# HSPD1 (60 kDa heat shock protein, mitochondrial), Cavia porcellus

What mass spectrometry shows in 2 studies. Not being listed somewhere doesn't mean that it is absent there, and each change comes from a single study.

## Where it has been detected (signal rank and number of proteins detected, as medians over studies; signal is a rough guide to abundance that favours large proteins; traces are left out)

retina [rank 94 of 6600 (1 study)]
choroid [rank 150 of 6700 (1 study)]
sclera [rank 140 of 6100 (1 study)]
cochlea [rank 110 of 1300 (1 study)]